Title: Cricetulus griseus I79_023549 (Sterol-4-alpha-carboxylate 3-dehydrogenase, decarboxylating)

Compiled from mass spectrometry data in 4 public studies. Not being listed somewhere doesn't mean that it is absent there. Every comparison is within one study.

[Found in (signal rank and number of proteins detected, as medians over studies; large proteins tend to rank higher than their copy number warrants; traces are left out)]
CHO-K1GS cells	rank 1100 of 4700 (1 study)
CHO-K1 cells	rank 2100 of 4400 (3 studies, 1500 to 2500)

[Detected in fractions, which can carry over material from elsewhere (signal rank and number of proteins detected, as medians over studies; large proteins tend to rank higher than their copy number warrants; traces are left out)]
CHO cells, subcellular fractions pooled	rank 920 of 4600 (1 study)